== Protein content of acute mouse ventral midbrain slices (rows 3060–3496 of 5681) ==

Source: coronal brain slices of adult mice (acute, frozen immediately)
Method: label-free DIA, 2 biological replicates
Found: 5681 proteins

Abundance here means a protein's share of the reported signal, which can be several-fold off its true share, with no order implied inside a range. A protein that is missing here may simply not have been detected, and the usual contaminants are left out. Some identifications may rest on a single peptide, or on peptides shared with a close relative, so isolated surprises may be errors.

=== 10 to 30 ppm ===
Acbd3, Golgi resident protein GCP60
Ache, Acetylcholinesterase
Acox1, Peroxisomal acyl-coenzyme A oxidase 1
Adcyap1, Pituitary adenylate cyclase-activating polypeptide
Adgrg1, Adhesion G-protein coupled receptor G1
Adgrl2, Adhesion G protein-coupled receptor L2
Afg1l, AFG1-like ATPase
Ago3, Protein argonaute-3
Akap10, A-kinase anchor protein 10, mitochondrial
Akr1b7, Aldo-keto reductase family 1 member B7
Akt1, RAC-alpha serine/threonine-protein kinase
Akt1s1, Proline-rich AKT1 substrate 1
Akt3, RAC-gamma serine/threonine-protein kinase
Amt, Aminomethyltransferase, mitochondrial
Ankfy1, Rabankyrin-5
Ankmy2, Ankyrin repeat and MYND domain-containing protein 2
Ankrd13d, Ankyrin repeat domain-containing protein 13D
Ankrd34b, Ankyrin repeat domain-containing protein 34B
Anks1b, Ankyrin repeat and sterile alpha motif domain-containing protein 1B
Anxa11, Annexin A11
Ap1s2, AP-1 complex subunit sigma-2
Arfgef1, Brefeldin A-inhibited guanine nucleotide-exchange protein 1
Arhgap12, Rho GTPase-activating protein 12
Arhgap23, Rho GTPase-activating protein 23
Arhgap26, Rho GTPase-activating protein 26
Arl6, ADP-ribosylation factor-like protein 6
Armc8, Armadillo repeat-containing protein 8
Arxes1/Arxes2, Adipocyte-related X-chromosome expressed sequence 1
Asap2, Arf-GAP with SH3 domain, ANK repeat and PH domain-containing protein 2
Astn1, Astrotactin-1
Atat1, Alpha-tubulin N-acetyltransferase 1
Atg2b, Autophagy-related protein 2 homolog B
Atxn2, Ataxin-2
Babam1, BRISC and BRCA1-A complex member 1
Bcap29, B-cell receptor-associated protein 29
Bckdha, 2-oxoisovalerate dehydrogenase subunit alpha, mitochondrial
Bckdk, Branched-chain alpha-ketoacid dehydrogenase kinase
Bloc1s2, Biogenesis of lysosome-related organelles complex 1 subunit 2
Bmerb1, bMERB domain-containing protein 1
Borcs5, BLOC-1-related complex subunit 5
Bscl2, Seipin
Btbd8, BTB/POZ domain-containing protein 8
Btf3, Transcription factor BTF3
Bub3, Mitotic checkpoint protein BUB3
C1qtnf4, Complement C1q tumor necrosis factor-related protein 4
C2cd5, C2 domain-containing protein 5
Cacna1b, Voltage-dependent N-type calcium channel subunit alpha-1B
Camk2n2, Calcium/calmodulin-dependent protein kinase II inhibitor 2
Capn1, Calpain-1 catalytic subunit
Capn5, Calpain-5
Cast, Calpastatin
Cbs, Cystathionine beta-synthase
Cc2d1a, Coiled-coil and C2 domain-containing protein 1A
Ccar1, Cell division cycle and apoptosis regulator protein 1
Ccdc127, Coiled-coil domain-containing protein 127
Ccdc136, Coiled-coil domain-containing protein 136
Ccdc22, Coiled-coil domain-containing protein 22
Ccdc85b, Coiled-coil domain-containing protein 85B
Ccdc93, Coiled-coil domain-containing protein 93
Ccz1, Vacuolar fusion protein CCZ1 homolog
Cd63, CD63 antigen
Cdc42bpa, Serine/threonine-protein kinase MRCK alpha
Cdc42ep2, Cdc42 effector protein 2
Cdc42se2, CDC42 small effector protein 2
Cdk18, Cyclin-dependent kinase 18
Cdk5rap3, CDK5 regulatory subunit-associated protein 3
Celf4, CUGBP Elav-like family member 4
Chkb, Choline/ethanolamine kinase
Chm, Rab proteins geranylgeranyltransferase component A 1
Chmp1b1/Chmp1b2, Charged multivesicular body protein 1B1
Chmp7, Charged multivesicular body protein 7
Clic1, Chloride intracellular channel protein 1
Clip3, CAP-Gly domain-containing linker protein 3
Clns1a, Methylosome subunit pICln
Clstn3, Calsyntenin-3
Cluh, Clustered mitochondria protein homolog
Cmtm6, CKLF-like MARVEL transmembrane domain-containing protein 6
Cnih4, Protein cornichon homolog 4
Cnksr2, Connector enhancer of kinase suppressor of ras 2
Cnn2, Calponin-2
Cnot1, CCR4-NOT transcription complex subunit 1
Cntn4, Contactin-4
Cntnap4, Contactin-associated protein-like 4
Col18a1, Collagen alpha-1(XVIII) chain
Col6a1, Collagen alpha-1(VI) chain
Col6a2, Collagen alpha-2(VI) chain
Commd3, COMM domain-containing protein 3
Commd9, COMM domain-containing protein 9
Copg2, Coatomer subunit gamma-2
Cops7b, COP9 signalosome complex subunit 7b
Coq3, Ubiquinone biosynthesis O-methyltransferase, mitochondrial
Coq5, 2-methoxy-6-polyprenyl-1,4-benzoquinol methylase, mitochondrial
Cpeb3, Cytoplasmic polyadenylation element-binding protein 3
Cpne3, Copine-3
Cpped1, Serine/threonine-protein phosphatase CPPED1
Cpt1c, Palmitoyl thioesterase CPT1C
Cr1l, Complement component receptor 1-like protein
Cryl1, Lambda-crystallin homolog
Csk, Tyrosine-protein kinase CSK
Cstf2, Cleavage stimulation factor subunit 2
Ctps2, CTP synthase 2
Cuedc2, CUE domain-containing protein 2
Cul4a, Cullin-4A
Cybc1, Cytochrome b-245 chaperone 1
Cyp2d11, Cytochrome P450 2D11
Cyth3, Cytohesin-3
D17h6s53e, Uncharacterized protein C6orf47 homolog
Daam1, Disheveled-associated activator of morphogenesis 1
Dbndd2, Dysbindin domain-containing protein 2
Ddrgk1, DDRGK domain-containing protein 1
Dennd11, DENN domain-containing protein 11
Dgkg, Diacylglycerol kinase gamma
Dgkq, Diacylglycerol kinase theta
Dgkz, Diacylglycerol kinase zeta
Dhodh, Dihydroorotate dehydrogenase (quinone), mitochondrial
Dhrs7, Dehydrogenase/reductase SDR family member 7
Dhrs7b, Dehydrogenase/reductase SDR family member 7B
Dmd, Dystrophin
Dmwd, Dystrophia myotonica WD repeat-containing protein
Dnaja4, DnaJ homolog subfamily A member 4
Dnajc7, DnaJ homolog subfamily C member 7
Dnal1, Dynein axonemal light chain 1
Doc2a, Double C2-like domain-containing protein alpha
Dpp7, Dipeptidyl peptidase 2
Ecsit, Evolutionarily conserved signaling intermediate in Toll pathway, mitochondrial
Edf1, Endothelial differentiation-related factor 1
Eif1ax, Eukaryotic translation initiation factor 1A, X-chromosomal
Eif2b4, Translation initiation factor eIF2B subunit delta
Eif4ebp2, Eukaryotic translation initiation factor 4E-binding protein 2
Elmod1, ELMO domain-containing protein 1
Elp5, Elongator complex protein 5
Emc10, ER membrane protein complex subunit 10
Emc3, ER membrane protein complex subunit 3
Emc4, ER membrane protein complex subunit 4
Etnppl, Ethanolamine-phosphate phospho-lyase
Evl, Ena/VASP-like protein
Exoc7, Exocyst complex component 7
Extl2, Exostosin-like 2
Ezr, Ezrin
Fam234b, Protein FAM234B
Fam3c, Protein FAM3C
Fbl, rRNA 2'-O-methyltransferase fibrillarin
Fbxl15, F-box/LRR-repeat protein 15
Fbxo3, F-box only protein 3
Fbxo7, F-box only protein 7
Fkbp15, FK506-binding protein 15
Fkbp1b, Peptidyl-prolyl cis-trans isomerase FKBP1B
Flii, Protein flightless-1 homolog
Flnb, Filamin-B
Fnbp1l, Formin-binding protein 1-like
Fntb, Protein farnesyltransferase subunit beta
Fxr1, RNA-binding protein FXR1
Gatm, Glycine amidinotransferase, mitochondrial
Gcat, 2-amino-3-ketobutyrate coenzyme A ligase, mitochondrial
Gcn1, Stalled ribosome sensor GCN1
Gdpgp1, GDP-D-glucose phosphorylase 1
Ggact, Gamma-glutamylaminecyclotransferase
Ghitm, Growth hormone-inducible transmembrane protein
Gjb1, Gap junction beta-1 protein
Gjc2, Gap junction gamma-2 protein
Glra1, Glycine receptor subunit alpha-1
Gns, N-acetylglucosamine-6-sulfatase
Golt1b, Vesicle transport protein GOT1B
Gpcpd1, Glycerophosphocholine phosphodiesterase GPCPD1
Grin2b, Glutamate receptor ionotropic, NMDA 2B
Grip1, Glutamate receptor-interacting protein 1
Grm1, Metabotropic glutamate receptor 1
Grm5, Metabotropic glutamate receptor 5
Grsf1, G-rich sequence factor 1
Gstt1, Glutathione S-transferase theta-1
Gtpbp1, GTP-binding protein 1
Hax1, HCLS1-associated protein X-1
Hdac2, Histone deacetylase 2
Hdac6, Protein deacetylase HDAC6
Hid1, Protein HID1
Higd1a, HIG1 domain family member 1A, mitochondrial
Hikeshi, Protein Hikeshi
Hip1, Huntingtin-interacting protein 1
Hm13, Signal peptide peptidase
Hmgn5, High mobility group nucleosome-binding domain-containing protein 5
Hnrnpll, Heterogeneous nuclear ribonucleoprotein L-like
Hspa13, Heat shock 70 kDa protein 13
Hspa1b, Heat shock 70 kDa protein 1B
Htra1, Serine protease HTRA1
Hypk, Huntingtin-interacting protein K
Ica1, Islet cell autoantigen 1
Ier3ip1, Immediate early response 3-interacting protein 1
Ift22, Intraflagellar transport protein 22 homolog
Igsf1, Immunoglobulin superfamily member 1
Ilvbl, 2-hydroxyacyl-CoA lyase 2
Inpp5j, Phosphatidylinositol 4,5-bisphosphate 5-phosphatase A
Itgb1bp1, Integrin beta-1-binding protein 1
Itgb8, Integrin beta-8
Itpk1, Inositol-tetrakisphosphate 1-kinase
Itpripl2, Inositol 1,4,5-trisphosphate receptor-interacting protein-like 2
Jakmip1, Janus kinase and microtubule-interacting protein 1
Jcad, Junctional cadherin 5-associated protein
Jup, Junction plakoglobin
Kazn, Kazrin
Kcna6, Potassium voltage-gated channel subfamily A member 6
Kcnab1, Voltage-gated potassium channel subunit beta-1
Kcnj16, Inward rectifier potassium channel 16
Kcnq2, Potassium voltage-gated channel subfamily KQT member 2
Kiaa1671, Uncharacterized protein KIAA1671
Kif1c, Kinesin-like protein KIF1C
Kif3a, Kinesin-like protein KIF3A
Kif5a, Kinesin heavy chain isoform 5A
Klhl11, Kelch-like protein 11
Ktn1, Kinectin
Lama1, Laminin subunit alpha-1
Lamtor3, Ragulator complex protein LAMTOR3
Lhfpl4, LHFPL tetraspan subfamily member 4 protein
Lhpp, Phospholysine phosphohistidine inorganic pyrophosphate phosphatase
Lman1, Protein ERGIC-53
Lman2l, VIP36-like protein
Lpgat1, Acyl-CoA:lysophosphatidylglycerol acyltransferase 1
Lsm14a, Protein LSM14 homolog A
Lsm8, U6 snRNA-associated Sm-like protein LSm8
Luc7l2, Putative RNA-binding protein Luc7-like 2
Luzp1, Leucine zipper protein 1
Lyrm7, Complex III assembly factor LYRM7
Magoh, Protein mago nashi homolog
Mapk1ip1l, MAPK-interacting and spindle-stabilizing protein-like
Marchf5, E3 ubiquitin-protein ligase MARCHF5
Mark2, Serine/threonine-protein kinase MARK2
Mbnl1, Muscleblind-like protein 1
Mfsd6, Major facilitator superfamily domain-containing protein 6
Micu1, Calcium uptake protein 1, mitochondrial
Mindy2, Ubiquitin carboxyl-terminal hydrolase MINDY-2
Mix23, Protein MIX23
Mob2, MOB kinase activator 2
Mocs2, Molybdopterin synthase catalytic subunit
Mrpl11, Large ribosomal subunit protein uL11m
Mrpl17, Large ribosomal subunit protein bL17m
Mrpl18, Large ribosomal subunit protein uL18m
Mrpl39, Large ribosomal subunit protein mL39
Mrpl43, Large ribosomal subunit protein mL43
Mrpl45, Large ribosomal subunit protein mL45
Mrpl46, Large ribosomal subunit protein mL46
Mrpl49, Large ribosomal subunit protein mL49
Mrpl50, Large ribosomal subunit protein mL50
Mrpl55, Large ribosomal subunit protein mL55
Mrpl9, Large ribosomal subunit protein bL9m
Mrps16, Small ribosomal subunit protein bS16m
Mrps2, Small ribosomal subunit protein uS2m
Mrps23, Small ribosomal subunit protein mS23
Mrps24, Small ribosomal subunit protein uS3m
Mrps27, Small ribosomal subunit protein mS27
Mrps28, Small ribosomal subunit protein bS1m
Mrtfb, Myocardin-related transcription factor B
Mtmr1, Phosphatidylinositol-3-phosphate phosphatase MTMR1
Mycbp, c-Myc-binding protein
Naa10, N-alpha-acetyltransferase 10
Naga, Alpha-N-acetylgalactosaminidase
Nck2, Cytoplasmic protein NCK2
Ncoa7, Nuclear receptor coactivator 7
Ndufaf1, Complex I intermediate-associated protein 30, mitochondrial
Nek9, Serine/threonine-protein kinase Nek9
Nhlrc2, NHL repeat-containing protein 2
Nlgn4l, Neuroligin 4-like
Npl, N-acetylneuraminate lyase
Nrbp1, Nuclear receptor-binding protein
Nrn1, Neuritin
Nt5c3a, Cytosolic 5'-nucleotidase 3A
Nt5c3b, 7-methylguanosine phosphate-specific 5'-nucleotidase
Nudcd2, NudC domain-containing protein 2
Nudt21, Cleavage and polyadenylation specificity factor subunit 5
Nudt9, ADP-ribose pyrophosphatase, mitochondrial
Numb, Protein numb homolog
Ociad2, OCIA domain-containing protein 2
Olfm2, Noelin-2
Osbpl10, Oxysterol-binding protein-related protein 10
Osbpl6, Oxysterol-binding protein-related protein 6
Ostf1, Osteoclast-stimulating factor 1
Otud6b, Deubiquitinase OTUD6B
Otud7a, OTU domain-containing protein 7A
P2ry12, P2Y purinoceptor 12
Pals1, Protein PALS1
Parva, Alpha-parvin
Pcdhga4, Protocadherin gamma-A4
Pcyt1b, Choline-phosphate cytidylyltransferase B
Pde12, 2',5'-phosphodiesterase 12
Pde8a, High affinity cAMP-specific and IBMX-insensitive 3',5'-cyclic phosphodiesterase 8A
Pdlim1, PDZ and LIM domain protein 1
Pdlim5, PDZ and LIM domain protein 5
Pex19, Peroxisomal biogenesis factor 19
Pfkfb2, 6-phosphofructo-2-kinase/fructose-2,6-bisphosphatase 2
Pgbd5, PiggyBac transposable element-derived protein 5
Phf5a, PHD finger-like domain-containing protein 5A
Phkb, Phosphorylase b kinase regulatory subunit beta
Phkg1, Phosphorylase b kinase gamma catalytic chain, skeletal muscle/heart isoform
Pick1, PRKCA-binding protein
Pigs, GPI-anchor transamidase component PIGS
Pik3c3, Phosphatidylinositol 3-kinase catalytic subunit type 3
Pik3r4, Phosphoinositide 3-kinase regulatory subunit 4
Pip4p2, Type 2 phosphatidylinositol 4,5-bisphosphate 4-phosphatase
Pitpnm2, Membrane-associated phosphatidylinositol transfer protein 2
Pla2g7, Platelet-activating factor acetylhydrolase
Plaat3, Phospholipase A and acyltransferase 3
Plekha6, Pleckstrin homology domain-containing family A member 6
Plpp1, Phospholipid phosphatase 1
Plppr4, Phospholipid phosphatase-related protein type 4
Plscr3, Phospholipid scramblase 3
Podxl, Podocalyxin
Poglut1, Protein O-glucosyltransferase 1
Pon2, Serum paraoxonase/arylesterase 2
Ppm1g, Protein phosphatase 1G
Ppp1r11, E3 ubiquitin-protein ligase PPP1R11
Ppp1r13b, Apoptosis-stimulating of p53 protein 1
Ppp2r2d, Serine/threonine-protein phosphatase 2A 55 kDa regulatory subunit B delta isoform
Ppp2r5a, Serine/threonine-protein phosphatase 2A 56 kDa regulatory subunit alpha isoform
Ppp4r4, Serine/threonine-protein phosphatase 4 regulatory subunit 4
Ppp6c, Serine/threonine-protein phosphatase 6 catalytic subunit
Ppp6r1, Serine/threonine-protein phosphatase 6 regulatory subunit 1
Preb, Guanine nucleotide-exchange factor SEC12
Prickle2, Prickle-like protein 2
Prrc2a, Protein PRRC2A
Ptdss2, Phosphatidylserine synthase 2
Ptk2b, Protein-tyrosine kinase 2-beta
Ptpmt1, Phosphatidylglycerophosphatase and protein-tyrosine phosphatase 1
Rab24, Ras-related protein Rab-24
Rab33a, Ras-related protein Rab-33A
Rae1, mRNA export factor
Ralbp1, RalA-binding protein 1
Ralgapa1, Ral GTPase-activating protein subunit alpha-1
Rbsn, Rabenosyn-5
Rell2, RELT-like protein 2
Retreg3, Reticulophagy regulator 3
Rims2, Regulating synaptic membrane exocytosis protein 2
Rit2, GTP-binding protein Rit2
Rnf11, RING finger protein 11
Rnf141, RING finger protein 141
Rnf7, RING-box protein 2
Rnps1, RNA-binding protein with serine-rich domain 1
Romo1, Reactive oxygen species modulator 1
Rpl35, Large ribosomal subunit protein uL29
Rpl37a, Large ribosomal subunit protein eL43
S1pr5, Sphingosine 1-phosphate receptor 5
Sacs, Sacsin
Sarm1, NAD(+) hydrolase SARM1
Sart3, Spliceosome associated factor 3, U4/U6 recycling protein
Scoc, Short coiled-coil protein
Scrg1, Scrapie-responsive protein 1
Scrn2, Secernin-2
Scyl1, N-terminal kinase-like protein
Sec23ip, SEC23-interacting protein
Selenot, Thioredoxin reductase-like selenoprotein T
Setd3, Actin-histidine N-methyltransferase
Sez6l, Seizure 6-like protein
Sf3a3, Splicing factor 3A subunit 3
Sf3b1, Splicing factor 3B subunit 1
Sf3b5, Splicing factor 3B subunit 5
Sf3b6, Splicing factor 3B subunit 6
Shank1, SH3 and multiple ankyrin repeat domains protein 1
Shank3, SH3 and multiple ankyrin repeat domains protein 3
Shfl, Shiftless antiviral inhibitor of ribosomal frameshifting protein homolog
Shisa9, Protein shisa-9
Skt, Sickle tail protein
Slc12a7, Solute carrier family 12 member 7
Slc29a2, Equilibrative nucleoside transporter 2
Slc39a6, Zinc transporter ZIP6
Slc4a8, Electroneutral sodium bicarbonate exchanger 1
Slc5a6, Sodium-dependent multivitamin transporter
Slc7a11, Cystine/glutamate transporter
Slirp, SRA stem-loop-interacting RNA-binding protein, mitochondrial
Slmap, Sarcolemmal membrane-associated protein
Smad2, Mothers against decapentaplegic homolog 2
Smarcc2, SWI/SNF complex subunit SMARCC2
Snap23, Synaptosomal-associated protein 23
Snrpd1, Small nuclear ribonucleoprotein Sm D1
Snrpe, Small nuclear ribonucleoprotein E
Snx17, Sorting nexin-17
Snx30, Sorting nexin-30
Sorcs2, VPS10 domain-containing receptor SorCS2
Spg7, Mitochondrial inner membrane m-AAA protease component paraplegin
Spred1, Sprouty-related, EVH1 domain-containing protein 1
Spryd4, SPRY domain-containing protein 4
Srp68, Signal recognition particle subunit SRP68
Srprb, Signal recognition particle receptor subunit beta
Srrm2, Serine/arginine repetitive matrix protein 2
Srsf10, Serine/arginine-rich splicing factor 10
Srsf5, Serine/arginine-rich splicing factor 5
Srsf6, Serine/arginine-rich splicing factor 6
Stk38l, Serine/threonine-protein kinase 38-like
Suox, Sulfite oxidase, mitochondrial
Supv3l1, ATP-dependent RNA helicase SUPV3L1, mitochondrial
Surf1, Surfeit locus protein 1
Surf4, Surfeit locus protein 4
Susd2, Sushi domain-containing protein 2
Syne1, Nesprin-1
Syt11, Synaptotagmin-11
Tamm41, Phosphatidate cytidylyltransferase, mitochondrial
Tanc2, Protein TANC2
Tax1bp1, Tax1-binding protein 1 homolog
Tbc1d5, TBC1 domain family member 5
Tbce, Tubulin-specific chaperone E
Tbrg4, FAST kinase domain-containing protein 4
Tcerg1, Transcription elongation regulator 1
Tdrp, Testis development-related protein
Thtpa, Thiamine-triphosphatase
Thumpd1, THUMP domain-containing protein 1
Tial1, Nucleolysin TIAR
Timm17b, Mitochondrial import inner membrane translocase subunit Tim17-B
Timm23, Mitochondrial import inner membrane translocase subunit Tim23
Tmcc2, Transmembrane and coiled-coil domains protein 2
Tmed2, Transmembrane emp24 domain-containing protein 2
Tmem19, Transmembrane protein 19
Tmem43, Transmembrane protein 43
Tp53bp1, TP53-binding protein 1
Tpmt, Thiopurine S-methyltransferase
Triap1, TP53-regulated inhibitor of apoptosis 1
Trpv2, Transient receptor potential cation channel subfamily V member 2
Tsc1, Hamartin
Tsnax, Translin-associated protein X
Ttc39b, Tetratricopeptide repeat protein 39B
Ttc39c, Tetratricopeptide repeat protein 39C
Ube2e2/Ube2e3, Ubiquitin-conjugating enzyme E2 E2
Ube2h, Ubiquitin-conjugating enzyme E2 H
Ube2q1, Ubiquitin-conjugating enzyme E2 Q1
Ubl3, Ubiquitin-like protein 3
Uck1, Uridine-cytidine kinase 1
Ugt8, 2-hydroxyacylsphingosine 1-beta-galactosyltransferase
Uros, Uroporphyrinogen-III synthase
Usp11, Ubiquitin carboxyl-terminal hydrolase 11
Usp46, Ubiquitin carboxyl-terminal hydrolase 46
Vamp4, Vesicle-associated membrane protein 4
Vkorc1, Vitamin K epoxide reductase complex subunit 1
Vkorc1l1, Vitamin K epoxide reductase complex subunit 1-like protein 1
Vmp1, Vacuole membrane protein 1
Vps16, Vacuolar protein sorting-associated protein 16 homolog
Vps35l, VPS35 endosomal protein-sorting factor-like
Washc1, WASH complex subunit 1
Washc5, WASH complex subunit 5
Wdr44, WD repeat-containing protein 44
Xpot, Exportin-T
Yars2, Tyrosine--tRNA ligase, mitochondrial
Zdhhc17, Palmitoyltransferase ZDHHC17